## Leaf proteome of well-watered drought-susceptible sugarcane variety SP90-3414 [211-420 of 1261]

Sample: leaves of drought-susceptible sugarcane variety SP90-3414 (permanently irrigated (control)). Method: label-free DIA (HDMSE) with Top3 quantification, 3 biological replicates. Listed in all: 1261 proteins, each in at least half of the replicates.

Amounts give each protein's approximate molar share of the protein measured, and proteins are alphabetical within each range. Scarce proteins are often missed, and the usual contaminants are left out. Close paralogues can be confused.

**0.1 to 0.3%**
* SCACLR1036B11, 60s acidic ribosomal protein p0
* SCACSB1122B11, hypothetical protein SORBIDRAFT_09g010000
* SCAGFL1086E09, photosystem ii 22 kda protein
* SCAGFL1087C05, elongation factor tu
* SCAGLR1043D04, vacuolar proton-atpase
* SCAGLR1043D06, methyl binding domain106
* SCBGLR1114F09, chitinase iii-like protein
* SCBGLR1120G09, hypothetical protein SORBIDRAFT_01g036400
* SCCCCL3120C04, superoxide dismutase 2
* SCCCCL3140C10, cysteine synthase precursor
* SCCCCL4002F05, actin-depolymerizing factor 3
* SCCCFL4002D04, adp-glucose pyrophosphorylase small subunit
* SCCCLR1048A08, nadp-dependent malic enzyme
* SCCCLR1048D04, glutathione s-transferase para
* SCCCLR1069D05, actin- expressed
* SCCCLR1072E04, usp family protein
* SCCCLR1C01B03, peptide methionine sulfoxide reductase
* SCCCLR1C01C07, 40s ribosomal protein s12
* SCCCLR2C03F01, phospholipid transfer protein 1
* SCCCRZ1001D02, 14-3-3-like protein
* SCCCRZ1003D05, hypothetical protein SORBIDRAFT_06g014260
* SCCCRZ1C01H06, hypothetical protein SORBIDRAFT_08g001950
* SCCCRZ2003B05, enzyme of the cupin superfamily
* SCEPSD2005D11, hypothetical protein SORBIDRAFT_06g023900
* SCEQLB1065A03, translational elongation factor ef-
* SCEQLB1066D08, 50s ribosomal protein l3
* SCEQLB1067H09, peptidyl-prolyl isomerase
* SCEQLR1050G05, elongation factor 1-beta
* SCEQRT1025E05, apx2 - cytosolic ascorbate peroxidase
* SCEZRZ1016D05, polyphenol oxidase
* SCMCCL6059C02, protein binding protein
* SCMCRT2103E06, pyruvate orthophosphate dikinase regulatory protein
* SCMCRT2105E09, 50s ribosomal protein l1
* SCQGAM2030C12, nucleoside diphosphate kinase 1
* SCQGLR1085E12, kelch repeat containing protein
* SCQGLR2010E11, probable l-ascorbate peroxidase chloroplastic-like
* SCQSLR1061E07, glucose-6-phosphate isomerase
* SCQSLR1089C08, chloroplast-localized ptr -binding protein1
* SCRLLR1038C03, esterase lipase thioesterase-like protein
* SCRURT2005F01, chloride intracellular channel 6
* SCSFAM1075A09, photosystem ii stability assembly factor chloroplast
* SCUTLR1058B02, s-adenosylmethionine synthetase 1
* SCUTLR1058B04, dihydrolipoyllysine-residue succinyltransferase component of 2-oxoglutarate dehydrogenase complex
* SCVPCL6061A06, plastid adp-glucose pyrophosphorylase large subunit
* SCVPLR2012H12, glutathione s-transferase
* SCVPLR2027C10, tcp-1 cpn60 chaperonin family protein
* SCVPRZ2043A12, usp family protein

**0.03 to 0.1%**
* SCACLR1127E08, 40s ribosomal protein s5
* SCACLR1130B08, 40s ribosomal protein s25-1
* SCACLR1132D10, calcium sensing receptor
* SCACLR2007G05, remorin-like isoform 1
* SCAGFL1089C03, glutathione s-transferase gstf2
* SCAGLB2046F01, bowman-birk type bran trypsin inhibitor precursor
* SCAGLR1043F07, brown planthopper-induced resistance protein 1
* SCAGLR1043H01, porphobilinogen deaminase
* SCAGLR1064E01, protein usf
* SCAGLR2011E07, transcription factor btf3
* SCAGLR2011F12, temperature-induced lipocalin-1
* SCAGLR2033D10, serine hydroxymethyltransferase
* SCBFLR1026B05, transaminase transferring nitrogenous groups
* SCBFRT1064A07, nuclear transport factor 2
* SCBFRT1072H11, tpa: class iii peroxidase 70 precursor
* SCBFSD1035F05, thylakoid lumenal 19 kda protein
* SCBFST3133G05, uncharacterized protein LOC100275158 from Zea mays
* SCBGLR1003E05, glutathione s-transferase
* SCBGLR1023B04, udp-sulfoquinovose synthase
* SCBGLR1023H10, poly -binding protein
* SCBGLR1047D05, nascent polypeptide-associated complex alpha subunit-like protein
* SCBGLR1100F03, acyl carrier-like protein
* SCBGRT3014F08, hypothetical protein SORBIDRAFT_02g031030 from Sorghum bicolor
* SCCCCL2001B02.b, glyceraldehyde-3-phosphate cytosolic
* SCCCCL3001A05
* SCCCCL3001B09.b, aconitate hydratase 1
* SCCCCL3001C12.b, nuclear matrix constituent protein 1
* SCCCCL3001F09, 40s ribosomal protein s3
* SCCCCL3002B06.b, isochorismate synthase 1
* SCCCCL3120B01, fructokinase-2
* SCCCCL3140B12, 60s ribosomal protein l4
* SCCCCL4002E12, methyl binding domain106
* SCCCCL7C03A06, maize protease inhibitor
* SCCCLB1004D05, nadh-cytochrome b5 reductase-like protein
* SCCCLB1025B04, vacuolar atp synthase subunit e
* SCCCLR1001A07, glutathione transferase iii
* SCCCLR1001B04, alpha 1 subunit of 20s proteasome
* SCCCLR1001B11, pyridoxin biosynthesis protein er1
* SCCCLR1001E06, glyceraldehyde-3-phosphate cytosolic 3
* SCCCLR1022B11, cysteine protease 1 precursor
* SCCCLR1024A05, transaldolase 2
* SCCCLR1024D12, succinyl- ligase beta-chain
* SCCCLR1024E09, stem-specific protein expressed
* SCCCLR1024F02, dna repair protein rad23
* SCCCLR1024H08, hypothetical protein SORBIDRAFT_08g008400 from Sorghum bicolor
* SCCCLR1048A02, 40s ribosomal protein s14
* SCCCLR1048A06, super-oxide dismutase
* SCCCLR1048B12, elongation factor 1-gamma 3
* SCCCLR1048F06, phospholipid transfer protein 1
* SCCCLR1048G01, asparaginyl-trna cytoplasmic 3
* SCCCLR1048G12, proteasome subunit beta type 2
* SCCCLR1065F10, ubiquitin-conjugating enzyme spm2
* SCCCLR1072C08, unknown from Zea mays
* SCCCLR1077G07, transcription factor iiib 60 kda subunit-like
* SCCCLR1078H05, metal-dependent hydrolase-like protein
* SCCCLR1079C11, drepp2 protein
* SCCCLR1079D09, heat shock cognate 70 kda protein 2
* SCCCLR1079D10, monodehydroascorbate reductase
* SCCCLR1C01A02, protein disulfide isomerase7 precursor
* SCCCLR1C01D07, inorganic pyrophosphatase
* SCCCLR1C02A03, formate dehydrogenase 1
* SCCCLR1C02A06
* SCCCLR1C02E07, 60s ribosomal protein l22-2
* SCCCLR2001H12, mnd1-interacting protein 1-like
* SCCCLR2002F10, histidine triad nucleotide binding protein
* SCCCLR2004B02, aldose reductase
* SCCCLR2C01H02, endo- -beta-d-glucanase precursor
* SCCCLR2C02D03, ru large subunit-binding protein subunit alpha
* SCCCLR2C03E02, 50s ribosomal protein l10
* SCCCRT2001B05, aminolevulinic acid dehydratase
* SCCCRZ1001E04, nascent polypeptide-associated complex alpha subunit-like protein
* SCCCRZ1002B03, tpa: class iii peroxidase 39 precursor
* SCCCRZ1002E01, alanine aminotransferase 2
* SCCCRZ1002G03
* SCCCRZ1004G02, acetylornithine deacetylase
* SCCCRZ2001A04, 2-hydroxy-3-oxopropionate reductase
* SCCCRZ2002A08, peptidyl-prolyl cis-trans isomerase
* SCCCRZ2004B10, 3-isopropylmalate dehydrogenase
* SCCCST1008B08, ribonucleoprotein a
* SCCCST2002G06, protein binding protein
* SCEPAM1018F04, chloroplast post-illumination chlorophyll fluorescence increase protein
* SCEPAM1108G04, unknown from Zea mays
* SCEPAM2055H02, legumin-like protein
* SCEPCL6019C02, hypothetical protein SORBIDRAFT_06g028450 from Sorghum bicolor
* SCEPFL4179C08, nucleosome chromatin assembly factor group c
* SCEPRZ3046G10, fha domain containing protein
* SCEQLB1064D12, protochlorophyllide reductase b
* SCEQLB1066H12, hypothetical protein SORBIDRAFT_04g034880 from Sorghum bicolor
* SCEQLB1068G05, 60s acidic ribosomal protein p2a
* SCEQLR1029D06, nadp-dependent oxidoreductase p1
* SCEQLR1050H09, drepp4 protein
* SCEQLR1091B11, 40s ribosomal protein s12
* SCEQRT1029C02, atp synthase subunit mitochondrial-like isoform 1
* SCEQRT2093F11, l-ascorbate peroxidase chloroplastic-like isoform 1
* SCEQRT2099G01, probable l-ascorbate peroxidase chloroplastic-like isoform 1
* SCEZLB1006G09, pyruvate cytosolic isozyme
* SCEZLB1014F09, dihydrolipoyl dehydrogenase mitochondrial-like
* SCEZLR1009F06, pyruvate dehydrogenase e1 beta subunit isoform 2
* SCEZLR1052F04, mitochondrial atp synthase precursor
* SCEZRT2019C05, soluble inorganic pyrophosphatase
* SCJFLR1074A12, outer mitochondrial membrane protein porin
* SCJFLR1074G03, vacuolar proton-atpase
* SCJFRT1008E10, af486280_1 cytosolic 6-phosphogluconate dehydrogenase
* SCJFRT2059C12, hypothetical protein SORBIDRAFT_06g029020 from Sorghum bicolor
* SCJFRZ2009B04, s-adenosylmethionine:2-demethylmenaquinone methyltransferase-like
* SCJFRZ2027C07, aspartic proteinase
* SCJFRZ2029G04
* SCJFRZ2033G02, plastid-lipid associated protein 3
* SCJLLR1054F05, dnak-type molecular chaperone
* SCJLLR1054G06, hypothetical protein SORBIDRAFT_07g023850 from Sorghum bicolor
* SCJLLR1101G05, hmgi y protein
* SCJLLR1102C07, psbp-like protein chloroplastic-like
* SCJLLR2020E06, fructose- - cytosolic
* SCJLRT1016A04, plastid-lipid-associated protein 2
* SCJLRT2052C03, xylulose kinase
* SCJLRZ1024A01, phosphoenolpyruvate partial
* SCJLRZ1027G11, in2-1 protein
* SCMCSD1061A04, thylakoid membrane phosphoprotein 14 kda
* SCMCST1058E10, 40s ribosomal protein s15a
* SCMCST3167F07, atp-dependent clp protease proteolytic subunit
* SCQGLB1038F11, 40s ribosomal protein s19
* SCQGLR1041A05, heat shock protein sti
* SCQGLR1085G01, photosystem i reaction center subunit v
* SCQGRZ3010C10, protein phosphatase 2c containing expressed
* SCQSAM1032A01, macrophage migration inhibitory factor
* SCQSLR1018D04, proteasome subunit alpha type 2
* SCQSRT2031D12, beta- -glucanase precursor
* SCQSST1036F10, thiamine thiazole synthase chloroplastic precursor
* SCQSST1040E11, elongation factor 1-beta
* SCRFLB1053B01, ankyrin repeat domain protein expressed
* SCRFLR1012B07, succinate dehydrogenase flavoprotein precursor
* SCRFLR1012G11, prostaglandin e synthase 3
* SCRFLR1012H05
* SCRFLR1034B02, dead-box atp-dependent rna helicase 56-like
* SCRFLR2034C11, membrane steroid-binding protein 1
* SCRFLR2034G09, triosephosphate cytosolic
* SCRLAD1138C10, peroxidase 54 precursor
* SCRLAM1007H07, ferredoxin- chloroplastic-like
* SCRLCL6031A08, probable isoaspartyl peptidase l-asparaginase 2-like
* SCRLCL6031B10, nad-dependent isocitrate dehydrogenase
* SCRLFL4027D01, hypothetical protein SORBIDRAFT_03g008870 from Sorghum bicolor
* SCRUHR1076B12, probable lactoylglutathione chloroplast-like
* SCRUHR1076E02, 50s ribosomal protein chloroplast precursor
* SCSBAD1054F04, hypothetical protein SORBIDRAFT_06g017130 from Sorghum bicolor
* SCSBSD1054G03, hypothetical protein SORBIDRAFT_06g032010 from Sorghum bicolor
* SCSGAM1096F07
* SCSGFL1081H08, succinyl- ligase alpha-chain 2
* SCSGLR1045F04, 3-isopropylmalate dehydrogenase 2
* SCSGLR1045G11
* SCSGLR1084C03, r40c1 protein - rice
* SCSGST3117C11, hypothetical protein SORBIDRAFT_03g046345 from Sorghum bicolor
* SCUTLR2030E06, alpha -glucan phosphorylase h isozyme
* SCUTRZ2023F12, atp gtp-binding protein
* SCUTST3090A10, apospory-associated protein c-like
* SCVPAM2069H03, ferredoxin-thioredoxin variable chain
* SCVPLB1016F07, polyphenol oxidase
* SCVPLR1049C09, cell division cycle protein expressed
* SCVPLR2005E09, 40s ribosomal protein s7
* SCVPLR2005F03, hypothetical protein SORBIDRAFT_03g043430 from Sorghum bicolor
* SCVPLR2012D11, sucrose cleavage
* SCVPLR2019F01, 60s ribosomal protein l11-1
* SCVPRT2073B04, pathogenesis-related protein 5
* SCVPRT2078D02, chaperonin cpn60- mitochondrial precursor